== Testis compared with brain in European perch ==

Testis and brain were taken from mature male European perch (Perca fluviatilis) during the reproductive season. Their proteins were measured by label-free mass spectrometry. Two very different tissues are compared, so differences reflect tissue identity and cell composition.

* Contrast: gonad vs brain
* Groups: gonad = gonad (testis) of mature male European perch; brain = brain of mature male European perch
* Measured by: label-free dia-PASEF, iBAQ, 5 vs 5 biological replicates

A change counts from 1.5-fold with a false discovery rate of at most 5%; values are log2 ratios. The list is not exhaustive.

Of 3099 proteins tested, 161 were higher and 243 lower in “gonad” than in “brain”.

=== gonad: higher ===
Id	Name	Log2 ratio	Same direction in
A0A6A5FGZ3	Transgelin	+9.5	5/5
PFLUV_G00171950	Calponin	+8.2	5/5
A0A6A5FSB3	PDZ and LIM domain protein 3	+7.6	5/5
EPR50_G00013560	IF rod domain-containing protein	+7.1	5/5
EPR50_G00081000	Calponin-homology (CH) domain-containing protein	+7.0	5/5
A0A6A5DW84	Carbonic anhydrase 4	+6.9	5/5
A0A6A5FNV2	IF rod domain-containing protein	+6.7	5/5
A0A6A5FE47	IF rod domain-containing protein	+6.3	5/5
A0A6A5EBB5	5-hydroxyisourate hydrolase	+6.3	5/5
A0A6A5F634	N-acetylneuraminate lyase	+6.2	5/5
PFLUV_G00126930	Uncharacterized protein	+6.2	5/5
A0A6A5EKM0	Syntaxin-7	+6.0	5/5
A0A6A5EF40	Calponin-homology (CH) domain-containing protein	+6.0	5/5
EPR50_G00226530	Enkurin domain-containing protein	+5.8	5/5
PFLUV_G00123900	PDZ domain-containing protein	+5.8	5/5
A0A6A5END0	IF rod domain-containing protein	+5.2	5/5
PFLUV_G00276900	CD99 molecule	+5.1	5/5
PFLUV_G00048360	Alkaline phosphatase	+5.0	5/5
PFLUV_G00186070	Uncharacterized protein	+5.0	5/5
A0A6A5EX32	Tropomyosin alpha-1 chain	+4.9	5/5
A0A6A5EPI0	Sulfatase N-terminal domain-containing protein	+4.9	5/5
A0A6A5E9S2	L-fucose mutarotase	+4.8	5/5
A0A6A5FH62	Cilia- and flagella-associated protein 45	+4.8	5/5
PFLUV_G00050990	H15 domain-containing protein	+4.7	5/5
A0A6A5F562	EF-hand domain-containing protein	+4.6	5/5
A0A6A5DM06	Uncharacterized protein	+4.6	4/4
A0A6A5EJY2	S100/CaBP-9k-type calcium binding subdomain domain-containing protein	+4.6	5/5
A0A6A5FBU1	alkaline phosphatase	+4.4	5/5
A0A6A5ECD5	Caldesmon 1b	+4.4	5/5
PFLUV_G00159050	c-Myc-binding protein	+4.4	5/5
A0A6A5DY38	Septin-type G domain-containing protein	+4.3	5/5
A0A6A5EAA2	Nucleoplasmin core domain-containing protein	+4.3	5/5
PFLUV_G00117360	PLD phosphodiesterase domain-containing protein	+4.2	5/5
A0A484CMQ6	Coronin	+4.1	5/5
PFLUV_G00010270	Uncharacterized protein	+4.1	5/5
A0A6A5EP85	Scavenger receptor class B member 2	+4.0	5/5
A0A484CCW0	FERM domain-containing protein	+3.9	5/5
A0A6A5F4K3	Axonemal dynein light intermediate polypeptide 1	+3.8	5/5
PFLUV_G00262990	Protein phosphatase 1 regulatory subunit	+3.8	5/5
A0A6A5F3F4	Coronin	+3.7	4/4
PFLUV_G00021130	N-acetylated alpha-linked acidic dipeptidase 2	+3.7	5/5
EPR50_G00079800	Agrin	+3.7	5/5
A0A6A5EDE1	Vta1/callose synthase N-terminal domain-containing protein	+3.6	5/5
PFLUV_G00098630	Protein phosphatase 1 regulatory subunit	+3.6	5/5
PFLUV_G00181720	DUF4795 domain-containing protein	+3.6	5/5
A0A6A5EXB7	EF-hand domain-containing family member C2	+3.6	5/5
PFLUV_G00213740	Uncharacterized protein	+3.5	5/5
A0A6A5F0T3	Uncharacterized protein	+3.5	5/5
A0A6A5F7E5	GTP-binding nuclear protein Ran	+3.4	5/5
A0A6A5F5N6	NADH dehydrogenase [ubiquinone] 1 alpha subcomplex subunit 13	+3.3	5/5
A0A6A5DWB3	LIM and SH3 domain protein 1	+3.3	5/5
PFLUV_G00058900	RIB43A-like with coiled-coils protein 1	+3.3	5/5
A0A6A5FCN2	EF-hand domain-containing protein	+3.3	3/3
A0A6A5F4T2	BCL2-associated athanogene 6	+3.2	5/5
A0A6A5DTD7	IF rod domain-containing protein	+3.2	5/5
A0A6A5FGG7	Sulfotransferase	+3.2	5/5
A0A484C8T3	LsmAD domain-containing protein	+3.2	5/5
A0A484CMM5	Cilia- and flagella-associated protein 53	+3.2	5/5
PFLUV_G00105270	Uncharacterized protein	+3.1	5/5
A0A484D363	C2H2-type domain-containing protein	+3.1	5/5
A0A6A5F0S2	Protein S100	+3.0	5/5
A0A6A5EG58	ACTC protein	+3.0	5/5
A0A6A5E3Q3	Enoyl reductase (ER) domain-containing protein	+3.0	5/5
A0A6A5EM95	Tropomyosin beta chain	+3.0	5/5
A0A6A5FK14	RanBP2-type domain-containing protein	+2.9	5/5
A0A6A5E2N3	Cytochrome b5 heme-binding domain-containing protein	+2.9	5/5
A0A484DJJ7	Alpha-mannosidase	+2.9	5/5
A0A6A5E9M4	AAA+ ATPase domain-containing protein	+2.8	5/5
A0A6A5FQS5	Heme-binding protein soul5, like	+2.8	5/5
A0A6A5E8N5	H15 domain-containing protein	+2.8	5/5
A0A6A5E0N7	Metavinculin	+2.8	5/5
A0A6A5F1Y9	Collagen IV NC1 domain-containing protein	+2.8	5/5
PFLUV_G00126340	Aspartylglucosaminidase	+2.7	5/5
A0A6A5FPC9	VIT domain-containing protein	+2.7	5/5
A0A6A5FNF7	Calponin-homology (CH) domain-containing protein	+2.7	4/4
PFLUV_G00041060	Calpastatin	+2.7	5/5
A0A6A5F950	glycerophosphocholine cholinephosphodiesterase	+2.7	5/5
A0A484CX41	RRM domain-containing protein	+2.7	5/5
A0A6A5EYC6	Selenoprotein J	+2.6	5/5
A0A6A5FRQ2	Caspase-6	+2.6	5/5
PFLUV_G00157170	EF-hand domain-containing protein	+2.6	5/5
A0A484D2T7	BCL2 like 13	+2.6	5/5
A0A6A5ELF2	Costars family protein ABRACL	+2.6	5/5
A0A6A5EPP4	Pterin-4-alpha-carbinolamine dehydratase	+2.5	5/5
A0A6A5FBT0	Annexin	+2.5	5/5
PFLUV_G00240730	Protein dpy-30 homolog	+2.5	5/5
A0A6A5F9Z3	Dynamin-type G domain-containing protein	+2.5	5/5
PFLUV_G00079540	Aldehyde dehydrogenase, mitochondrial	+2.5	5/5
A0A6A5F0N9	Proteasome subunit beta	+2.5	5/5
A0A6A5E192	Tensin-1	+2.5	5/5
A0A484D567	EF-hand domain-containing protein	+2.5	5/5
A0A484DHY2	WH1 domain-containing protein	+2.5	5/5
A0A6A5DNC8	Nucleoporin 58	+2.5	5/5
PFLUV_G00201390	C2 domain-containing protein	+2.4	5/5
EPR50_G00160230	2',3'-cyclic-nucleotide 3'-phosphodiesterase	+2.4	5/5
PFLUV_G00197310	IF rod domain-containing protein	+2.4	5/5
A0A6A5DPS8	NHP2-like protein 1	+2.4	5/5
A0A6A5FEQ0	Adenosylhomocysteinase	+2.4	5/5
PFLUV_G00076090	Vinexin-like	+2.4	5/5
A0A6A5EAC8	BAG family molecular chaperone regulator 3	+2.4	5/5
A0A484D4Q1	Tyrosine specific protein phosphatases domain-containing protein	+2.4	5/5
A0A484CZV7	Epidermal growth factor receptor substrate 15	+2.4	5/5
A0A6A5EZ62	Peroxiredoxin-6	+2.4	5/5
PFLUV_G00028160	LTD domain-containing protein	+2.4	5/5
A0A6A5EWB9	Cilia- and flagella-associated protein 91	+2.3	5/5
EPR50_G00038230	Ubiquitin-like domain-containing protein	+2.3	5/5
A0A6A5DPS3	Granulins domain-containing protein	+2.3	5/5
A0A6A5FCE2	Nuclear transport factor 2	+2.3	5/5
A0A6A5EPW7	Proteasome subunit alpha type	+2.3	5/5
A0A6A5DRE0	Cilia- and flagella-associated protein 36	+2.3	5/5
PFLUV_G00088780	CARD domain-containing protein	+2.3	5/5
A0A6A5F8D3	DEUBAD domain-containing protein	+2.3	5/5
A0A6A5EAD6	Sorbin and SH3 domain-containing protein 1	+2.2	5/5
A0A484C9K7	Uncharacterized protein	+2.2	5/5
A0A484C8P7	Radial spoke head protein 9 homolog	+2.1	5/5
EPR50_G00200790	Proteasome subunit alpha type	+2.1	5/5
A0A6A5FDE6	non-specific protein-tyrosine kinase	+2.1	5/5
A0A6A5EKA8	Cytochrome b5 heme-binding domain-containing protein	+2.1	4/4
PFLUV_G00172880	Phosphoinositide 3-kinase regulatory subunit 5	+2.1	5/5
A0A484CDS0	78 kDa glucose-regulated protein	+2.1	5/5
MTAP	S-methyl-5'-thioadenosine phosphorylase	+2.0	5/5
PFLUV_G00124020	Rhodanese domain-containing protein	+2.0	5/5
A0A6A5E3C2	protein disulfide-isomerase	+2.0	5/5
A0A6A5E0C6	Proteasome subunit beta	+2.0	5/5
A0A484D8I1	Cell division control protein 42 homolog	+1.9	5/5
A0A6A5FJ86	Interferon-induced GTP-binding protein Mx	+1.9	5/5
EPR50_G00086180	Uncharacterized protein	+1.9	5/5
PFLUV_G00128150	DnaJ homolog subfamily C member 1	+1.9	5/5
A0A6A5FC94	Glutathione peroxidase	+1.8	5/5
A0A6A5FRW2	Annexin	+1.8	5/5
A0A6A5DMZ9	Ribose-phosphate pyrophosphokinase N-terminal domain-containing protein	+1.7	5/5
A0A6A5FIL6	LIM zinc-binding domain-containing protein	+1.6	5/5
A0A484C130	Importin N-terminal domain-containing protein	+1.6	5/5
PFLUV_G00157070	C2H2-type domain-containing protein	+1.6	4/4
PFLUV_G00185190	Uncharacterized protein	+1.5	5/5
A0A6A5F020	Apolipoprotein A-IV a	+1.5	5/5
A0A6A5FP30	Prefoldin subunit 5	+1.5	5/5
A0A6A5F1N0	UEV domain-containing protein	+1.4	5/5
A0A6A5EF92	Uncharacterized protein	+1.4	4/4
PFLUV_G00219110	EMI domain-containing protein	+1.3	4/4
PFLUV_G00091540	Thyroglobulin	+1.3	5/5
A0A6A5F8Q0	EF-hand domain-containing protein	+1.1	5/5
A0A6A5DMM5	SH3 domain-containing protein	+1.1	5/5
A0A6A5F275	BTB domain-containing protein	+1.0	5/5
A0A484CV92	Dedicator of cytokinesis protein 9	+1.0	5/5
EPR50_G00086070	FA complementation group I	+1.0	5/5
PFLUV_G00084440	UDENN domain-containing protein	+0.9	5/5

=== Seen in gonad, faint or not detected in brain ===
Id	Description	Replicates detected
A0A484DHD1	RIIa domain-containing protein	5/5
EPR50_G00010400	Protein dpy-30 homolog	5/5
A0A484DLX6	BBSome-interacting protein 1	4/5
A0A6A5F363	ornithine carbamoyltransferase	5/5
PFLUV_G00169810	Ig-like domain-containing protein	5/5
A0A6A5FAD3	SUEL-type lectin domain-containing protein	5/5
A0A6A5E9E6	Uncharacterized protein	5/5
A0A6A5ESU1	Uncharacterized protein	4/5
A0A484DJ91	EH domain-containing protein 2	5/5
A0A6A5EFR3	Exocyst complex component 5	5/5
PFLUV_G00021640	DUS-like FMN-binding domain-containing protein	5/5
A0A6A5DQA9	Josephin-1	5/5
A0A6A5F1M2	SH3 domain-binding protein 5	5/5
PFLUV_G00004590	Pentacotripeptide-repeat region of PRORP domain-containing protein	4/5

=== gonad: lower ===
Id	Name	Log2 ratio	Same direction in
A0A6A5DSZ6	Fatty acid-binding protein, brain	-8.2	5/5
A0A6A5DVC1	Uncharacterized protein	-7.9	5/5
EPR50_G00136340	Ependymin	-7.8	2/2
A0A6A5EZL3	Glutamine synthetase	-7.7	5/5
A0A484CMU1	Amidohydrolase-related domain-containing protein	-7.6	5/5
A0A484D3T9	Creatine kinase U-type, mitochondrial	-7.6	5/5
A0A6A5FD66	Myelin basic protein	-7.5	5/5
EPR50_G00192730	creatine kinase	-7.5	5/5
A0A6A5FNZ4	Amidohydrolase-related domain-containing protein	-7.3	5/5
A0A484BY67	UPAR/Ly6 domain-containing protein	-7.2	4/4
A0A6A5ETD4	Neurofilament medium polypeptide	-7.2	5/5
A0A6A5F0G6	phosphopyruvate hydratase	-7.0	5/5
A0A6A5FBL2	Ig-like domain-containing protein	-7.0	4/4
PFLUV_G00199360	Amidohydrolase-related domain-containing protein	-6.8	5/5
PFLUV_G00218300	creatine kinase	-6.8	5/5
A0A484CJB2	Syntaxin-1B	-6.8	4/4
A0A6A5DPX3	Gamma-synuclein	-6.8	4/4
A0A6A5EDI9	Sodium/potassium-transporting ATPase subunit alpha	-6.7	5/5
A0A6A5F803	V-SNARE coiled-coil homology domain-containing protein	-6.6	4/4
A0A6A5E5R5	IF rod domain-containing protein	-6.6	2/2
A0A6A5F1U5	Triosephosphate isomerase	-6.5	5/5
A0A6A5F989	Beta-synuclein	-6.4	4/4
A0A6A5FED3	Uncharacterized protein	-6.4	3/3
A0A6A5FGR2	Synaptotagmin	-6.3	4/4
A0A6A5FRR8	Uncharacterized protein	-6.2	5/5
A0A6A5EM51	Microtubule-associated protein	-6.2	2/2
A0A6A5EBS5	Multifunctional fusion protein	-6.0	4/4
PFLUV_G00138920	Sodium/potassium-transporting ATPase subunit beta	-6.0	2/2
PFLUV_G00165290	Lipocalin/cytosolic fatty-acid binding domain-containing protein	-6.0	2/2
A0A6A5FLM4	Synapsin IIb	-5.9	3/3
A0A6A5EHI8	Myelin basic protein	-5.9	5/5
PFLUV_G00076870	Dihydropyrimidinase-related protein 2	-5.9	5/5
A0A484D8L9	phosphopyruvate hydratase	-5.9	5/5
A0A6A5EMY5	IF rod domain-containing protein	-5.7	3/3
A0A6A5FPN0	C2 domain-containing protein	-5.7	3/3
PFLUV_G00191890	Fructose-bisphosphate aldolase	-5.7	5/5
A0A6A5FNP9	Tubulin polymerization-promoting protein family member 3	-5.6	5/5
A0A484DHZ2	Ig-like domain-containing protein	-5.6	2/2
A0A6A5EDS0	Uncharacterized protein	-5.6	5/5
PFLUV_G00196430	Ig-like domain-containing protein	-5.4	4/4
A0A6A5F023	IF rod domain-containing protein	-5.4	5/5
A0A6A5E371	Neuroendocrine protein 7B2	-5.4	3/3
A0A6A5F045	Stathmin	-5.4	4/4
PFLUV_G00273880	Microtubule-associated protein	-5.3	2/2
A0A6A5EN96	SH3 domain-containing protein	-5.3	5/5
A0A6A5F0J0	Complexin-1	-5.3	3/3
A0A6A5EP56	Uncharacterized protein	-5.3	5/5
PFLUV_G00053820	Breast carcinoma-amplified sequence 1	-5.3	3/3
A0A6A5E957	Ig-like domain-containing protein	-5.2	3/3
A0A6A5EZD7	ENTH domain-containing protein	-5.2	2/2
PFLUV_G00196400	Ig-like domain-containing protein	-5.1	4/4
A0A6A5F8B4	Peptidase M20 dimerisation domain-containing protein	-5.1	5/5
A0A484DAT1	Synapsin-1	-5.0	3/3
A0A6A5FPP2	Parvalbumin	-5.0	5/5
A0A6A5DSI2	ENTH domain-containing protein	-4.9	4/4
PFLUV_G00069290	Hyaluronan and proteoglycan link protein 1	-4.9	4/4
EPR50_G00059240	Brevican	-4.8	4/4
PFLUV_G00193320	Sodium/potassium-transporting ATPase subunit beta	-4.8	3/3
EPR50_G00041650	Vesicle-associated membrane protein 3	-4.8	5/5
A0A6A5FLJ0	Guanine nucleotide-binding protein G(I)/G(S)/G(T) subunit beta-1	-4.8	5/5
A0A6A5E8C8	acetyl-CoA C-acetyltransferase	-4.8	5/5
PFLUV_G00159390	Uncharacterized protein	-4.8	4/4
PFLUV_G00138430	Uncharacterized protein	-4.8	2/2
PFLUV_G00063270	Glutamate receptor	-4.7	5/5
A0A6A5DWR1	Aconitate hydratase, mitochondrial	-4.7	5/5
A0A6A5FEC2	Triosephosphate isomerase	-4.7	5/5
A0A6A5F092	Ig-like domain-containing protein	-4.6	2/2
A0A6A5EJB3	SH3 domain-containing protein	-4.6	3/3
A0A6A5E4D0	H(+)-transporting two-sector ATPase	-4.5	5/5
A0A6A5FA73	Apolipoprotein M	-4.5	5/5
A0A6A5F4P1	MAP2/Tau projection domain-containing protein	-4.5	5/5
A0A6A5F7B6	Gamma-soluble NSF attachment protein	-4.5	4/4
A0A6A5FAW1	Multifunctional fusion protein	-4.4	4/4
A0A484CKU6	t-SNARE coiled-coil homology domain-containing protein	-4.3	4/4
A0A6A5E682	Short/branched chain specific acyl-CoA dehydrogenase, mitochondrial	-4.3	4/4
A0A6A5EG52	Glutathione S-transferase rho	-4.3	4/4
PFLUV_G00263180	Uncharacterized protein	-4.2	5/5
A0A6A5F7X0	Cellular retinoic acid-binding protein 1	-4.2	4/4
PFLUV_G00050060	peptidyl-tRNA hydrolase	-4.2	3/3
A0A6A5E1V0	S100/CaBP-9k-type calcium binding subdomain domain-containing protein	-4.2	4/4
A0A6A5E2R5	Heme-binding protein 2	-4.2	5/5
A0A7G9ISA4	Peptidyl-prolyl cis-trans isomerase	-4.1	5/5
A0A6A5FHU2	Sodium/potassium-transporting ATPase subunit alpha	-4.1	5/5
EPR50_G00046380	IF rod domain-containing protein	-4.1	5/5
PFLUV_G00174090	Parvalbumin	-4.1	5/5
A0A6A5DS29	Isoaspartyl peptidase/L-asparaginase	-4.1	4/4
PFLUV_G00095520	Microtubule-associated protein 1A	-4.0	5/5
A0A484D6S7	CHCH domain-containing protein	-4.0	4/4
PFLUV_G00161030	Lipocalin/cytosolic fatty-acid binding domain-containing protein	-4.0	3/3
A0A6A5E892	Complexin-2	-4.0	4/4
A0A6A5EGU5	Fructose-bisphosphate aldolase	-3.9	4/4
A0A484C2D2	ATP synthase subunit beta	-3.9	5/5
A0A6A5EA76	Phosphoglycerate mutase	-3.9	5/5
EPR50_G00119880	Pyridoxal kinase	-3.9	5/5
A0A6A5EQ69	Serine/threonine-protein phosphatase	-3.9	2/2
A0A6A5FQV9	Phosphoglycerate mutase	-3.9	5/5
A0A484DJ06	Uncharacterized protein	-3.8	5/5
A0A6A5FNF6	Tropomodulin	-3.8	5/5
A0A484D2V8	Cadherin domain-containing protein	-3.8	5/5
A0A6A5EBN6	Vesicle-fusing ATPase	-3.7	5/5
A0A6A5EEG3	ATP synthase subunit e, mitochondrial	-3.7	4/4
A0A484CU72	Annexin	-3.7	2/2
A0A6A5DQ91	Parvalbumin	-3.7	5/5
A0A6A5EZG9	UMP-CMP kinase	-3.7	5/5
PFLUV_G00063920	Proprotein convertase subtilisin/kexin type 1 inhibitor, like	-3.6	3/3
EPR50_G00083890	Guanine nucleotide-binding protein G(O) subunit alpha	-3.6	4/4
A0A484CP70	Neural cell adhesion molecule 1a	-3.6	3/3
A0A6A5FG98	Rab GDP dissociation inhibitor	-3.6	5/5
A0A6A5DWZ1	Peptidase M16 N-terminal domain-containing protein	-3.6	4/4
A0A6A5EQ91	Prefoldin subunit 1	-3.5	4/4
EPR50_G00085750	GTPase KRas	-3.5	5/5
A0A6A5FKQ1	Pyruvate dehydrogenase E1 component subunit beta	-3.5	4/4
A0A6A5DUC2	Versican core protein	-3.5	3/3
EPR50_G00010890	Malate dehydrogenase	-3.5	5/5
A0A6A5FKX7	Dehydrogenase/reductase SDR family member 11	-3.4	5/5
A0A484CN51	Ig-like domain-containing protein	-3.4	5/5
A0A6A5F932	Cell division control protein 42 homolog	-3.4	5/5
A0A6A5FDB8	Succinate dehydrogenase [ubiquinone] flavoprotein subunit, mitochondrial	-3.4	5/5
A0A6A5FBX1	Apolipoprotein M	-3.4	3/3
PFLUV_G00034390	Tropomyosin alpha-1 chain	-3.4	5/5
A0A6A5DUZ7	T-complex protein 1 subunit zeta	-3.4	5/5
PFLUV_G00149460	60 kDa heat shock protein, mitochondrial	-3.4	5/5
A0A484CII4	Microtubule-associated protein	-3.3	3/3
A0A6A5E2Z2	Amidohydrolase-related domain-containing protein	-3.3	5/5
A0A6A5FML8	Thioredoxin domain-containing protein 17	-3.3	5/5
A0A6A5DW77	Microtubule-associated protein	-3.3	5/5
A0A484DLZ5	Succinate--CoA ligase	-3.3	4/4
PFLUV_G00175940	Parvalbumin	-3.3	5/5
A0A484DJW5	Peptidyl-prolyl cis-trans isomerase	-3.2	3/3
PFLUV_G00045610	BRICK1 subunit of SCAR/WAVE actin nucleating complex	-3.2	2/2
A0A6A5FIS3	Uncharacterized protein	-3.2	5/5
A0A6A5E7D8	Sodium/potassium-transporting ATPase subunit beta	-3.2	5/5
A0A6A5FCE9	Calretinin	-3.2	5/5
A0A6A5DNV8	NADH dehydrogenase [ubiquinone] 1 alpha subcomplex subunit 5	-3.2	4/4
EPR50_G00021690	Palmitoyltransferase	-3.1	5/5
A0A484CE33	Myristoylated alanine-rich C-kinase substrate	-3.1	5/5
A0A6A5FIG3	Aspartate aminotransferase	-3.1	4/4
PFLUV_G00132650	Cystatin fetuin-A-type domain-containing protein	-3.1	5/5
A0A6A5EED3	acetyl-CoA C-acetyltransferase	-3.1	4/4
PFLUV_G00201300	Prion protein b	-3.1	3/3
A0A6A5EP55	DJ-1/PfpI domain-containing protein	-3.1	5/5
A0A6A5FCB7	Cytochrome c oxidase subunit 4	-3.1	4/4
A0A6A5FJY5	14-3-3 protein epsilon	-3.1	5/5
PFLUV_G00120570	G protein-regulated inducer of neurite outgrowth C-terminal domain-containing protein	-3.1	3/3
A0A6A5EXJ4	Isocitrate dehydrogenase	-3.1	4/4
A0A6A5EMH4	ATP synthase subunit d, mitochondrial	-3.0	5/5
A0A6A5FA95	3-methyl-2-oxobutanoate dehydrogenase (2-methylpropanoyl-transferring)	-3.0	5/5
A0A6A5E7G5	SH3 domain-containing protein	-3.0	4/4
A0A484C6K6	Palmitoyl-protein thioesterase ABHD10, mitochondrial	-3.0	4/4
A0A6A5F234	Hypoxanthine phosphoribosyltransferase	-3.0	4/4
A0A6A5FFB6	CHCH domain-containing protein	-2.9	4/4
A0A6A5EEF0	Malate dehydrogenase	-2.9	5/5
EPR50_G00212370	PPM-type phosphatase domain-containing protein	-2.8	5/5
A0A6A5F7P6	F-actin-capping protein subunit alpha	-2.8	2/2
A0A6A5EKP4	Catenin beta-1	-2.8	5/5
A0A6A5ESM1	Copper transport protein ATOX1	-2.8	5/5
A0A484CHV6	Amidohydrolase-related domain-containing protein	-2.8	5/5
A0A484C8D6	methylmalonate-semialdehyde dehydrogenase (CoA acylating)	-2.8	5/5
A0A6A5FM27	Tubulin beta chain	-2.8	4/4
PFLUV_G00143200	Pyridoxal kinase	-2.7	3/3
A0A6A5ENP6	NIF system FeS cluster assembly NifU N-terminal domain-containing protein	-2.7	5/5
A0A484DH10	Neural cell adhesion molecule 1b	-2.7	2/2
A0A6A5EBW8	Glycine cleavage system H protein	-2.7	5/5
A0A6A5FHL3	PWWP domain-containing protein	-2.7	5/5
A0A6A5F3N5	thioredoxin-dependent peroxiredoxin	-2.7	5/5
A0A484DEB6	NADH dehydrogenase [ubiquinone] iron-sulfur protein 4, mitochondrial	-2.7	5/5
PFLUV_G00053220	3-hydroxyacyl-CoA dehydrogenase type-2	-2.6	5/5
A0A6A5EQB6	Phosphoglycerate kinase	-2.6	5/5
A0A6A5EF66	Fatty acid-binding protein, brain	-2.6	5/5
A0A6A5FCJ5	Succinate-semialdehyde dehydrogenase	-2.6	5/5
A0A6A5FC78	Cytochrome b-c1 complex subunit Rieske, mitochondrial	-2.6	4/4
A0A6A5FNN6	NADH dehydrogenase [ubiquinone] iron-sulfur protein 3, mitochondrial	-2.6	4/4
A0A6A5F1W1	ATP-dependent 6-phosphofructokinase	-2.6	4/4
A0A6A5ET05	Peroxiredoxin-5	-2.6	5/5
A0A6A5FFK8	Pyruvate kinase	-2.6	5/5
A0A6A5DR86	Reticulon	-2.5	5/5
A0A6A5EFD1	Complement factor I	-2.5	4/5
A0A6A5EZT3	4-aminobutyrate aminotransferase, mitochondrial	-2.5	4/4
EPR50_G00207280	Amidohydrolase-related domain-containing protein	-2.5	4/4
A0A484CSV3	HpcH/HpaI aldolase/citrate lyase domain-containing protein	-2.5	3/3
A0A6A5EHY3	Coiled-coil domain-containing protein 6	-2.5	5/5
A0A6A5FKA7	protein deglycase	-2.4	5/5
A0A6A5ENA1	Phosphoglycerate mutase	-2.4	5/5
A0A484CRJ1	NADH dehydrogenase [ubiquinone] iron-sulfur protein 5	-2.4	4/4
A0A484CD66	inositol-3-phosphate synthase	-2.4	5/5
A0A6A5EZ73	BAG family molecular chaperone regulator 1	-2.4	3/3
A0A484D6X7	peptidylprolyl isomerase	-2.4	5/5
EPR50_G00162750	Uncharacterized protein	-2.4	4/4
PFLUV_G00184730	WH2 domain-containing protein	-2.4	5/5
A0A6A5ESN3	AU RNA binding protein/enoyl-CoA hydratase	-2.4	5/5
A0A6A5E1G3	Amyloid-beta A4 protein	-2.3	4/4
A0A6A5DZ71	Protein FAM162B	-2.3	5/5
A0A6A5FHP8	Uncharacterized protein	-2.3	5/5
A0A6A5EFT3	Voltage-dependent anion-selective channel protein 3	-2.3	5/5
PFLUV_G00064190	GRIP1-associated protein 1	-2.2	5/5
A0A6A5FN34	Pyridoxal phosphate homeostasis protein	-2.2	4/4
A0A6A5FIK0	Solute carrier family 12 member 5a	-2.2	4/4
A0A484C310	Isocitrate dehydrogenase	-2.2	5/5
A0A6A5DWH3	ATP synthase peripheral stalk subunit F6	-2.2	5/5
A0A6A5EK28	Ribulose-phosphate 3-epimerase	-2.1	5/5
EPR50_G00175710	Thioredoxin-dependent peroxide reductase, mitochondrial	-2.1	5/5
A0A484CWI0	Calnexin	-2.1	5/5
A0A6A5FS12	Uncharacterized protein	-2.1	5/5
A0A6A5ENZ6	U2A'/phosphoprotein 32 family A C-terminal domain-containing protein	-2.1	5/5
A0A6A5DQM9	Glia maturation factor	-2.0	4/4
A0A6A5FLI3	Aspartate aminotransferase	-2.0	5/5
PFLUV_G00154710	Biotinidase	-2.0	5/5
PFLUV_G00259710	ACB domain-containing protein	-2.0	5/5
A0A6A5EZH9	Medium-chain specific acyl-CoA dehydrogenase, mitochondrial	-2.0	5/5
A0A6A5EKE9	peptidylprolyl isomerase	-1.9	4/4
A0A6A5F0C9	Alpha-1,4 glucan phosphorylase	-1.9	3/3
A0A6A5FEP8	Apolipoprotein Eb	-1.9	5/5
A0A484D6G7	DH domain-containing protein	-1.8	5/5
A0A6A5EET4	3-hydroxyisobutyrate dehydrogenase	-1.8	5/5
A0A6A5FCV6	Serine hydroxymethyltransferase	-1.8	5/5
A0A6A5ECW5	L-lactate dehydrogenase	-1.8	5/5
A0A6A5ED57	Protein C10	-1.7	5/5
A0A6A5ER00	Succinate dehydrogenase [ubiquinone] iron-sulfur subunit, mitochondrial	-1.7	5/5
A0A6A5E9D6	Pyridoxal kinase	-1.7	4/4
PFLUV_G00277460	Prothrombin	-1.6	5/5
PFLUV_G00250310	Microtubule-associated protein	-1.6	4/4
A0A6A5DS16	Isoaspartyl peptidase/L-asparaginase	-1.5	5/5
A0A6A5FJ09	Protein tweety homolog	-1.5	5/5
PFLUV_G00236800	DUF4592 domain-containing protein	-1.3	5/5
A0A484DL57	Glyoxylate reductase/hydroxypyruvate reductase b	-1.3	4/4
PFLUV_G00251840	Rho guanine nucleotide exchange factor 4	-1.3	5/5
A0A484C8V1	Mitogen-activated protein kinase kinase kinase	-1.2	5/5
A0A6A5ECH6	Peptidyl-prolyl cis-trans isomerase	-1.1	5/5

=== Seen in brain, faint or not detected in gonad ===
Id	Protein	Replicates detected
A0A6A5EGA1	Neuronal growth regulator 1	5/5
A0A6A5EEB0	Tetraspanin	5/5
EPR50_G00056560	Dihydropyrimidinase-related protein 2	5/5
A0A6A5EP58	N-acetyltransferase domain-containing protein	5/5
A0A6A5F0I2	Tubulin polymerization-promoting protein	5/5
A0A6A5EJQ3	Sodium/potassium-transporting ATPase subunit beta	5/5
A0A6A5FNQ8	Ras-related protein Rab-11A	5/5
A0A6A5DVJ4	Uncharacterized protein	4/5
A0A6A5EDB8	N-terminal EF-hand calcium-binding protein 2	5/5
A0A6A5EXE8	Folate receptor-like domain-containing protein	5/5
A0A484DEC7	Glutamate receptor	5/5
A0A484DEK1	K Homology domain-containing protein	5/5
PFLUV_G00036390	Microtubule-associated protein 1A	5/5
A0A6A5E6F5	Propionyl-CoA carboxylase beta chain, mitochondrial	5/5
A0A6A5EV71	26S proteasome non-ATPase regulatory subunit 13	4/5

Proteins higher in testis include smooth-muscle components such as transgelin, calponin, caldesmon, tropomyosin and PDZ and LIM domain protein 3, together with the sperm protein enkurin. Proteins higher in brain are neural: myelin basic protein, ependymin, synucleins, neurofilament, synaptotagmin, syntaxin-1B and Na+/K+-ATPase subunits. Part of the testis signal comes from the spermatozoa it contains.